## orf19.11851 – Riboflavin kinase, Candida albicans

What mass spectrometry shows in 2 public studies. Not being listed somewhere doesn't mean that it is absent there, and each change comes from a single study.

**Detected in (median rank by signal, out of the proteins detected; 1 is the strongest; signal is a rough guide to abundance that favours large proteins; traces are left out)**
  cultured cells — rank 1300 of 3300 (1 study)
  bone marrow-derived macrophages (Mus musculus with Candida albicans) — rank 6300 of 9300 (1 study)

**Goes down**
  Spider medium vs YNB minimal medium [Candida albicans SC5314 cells]: 2.2x (n=4)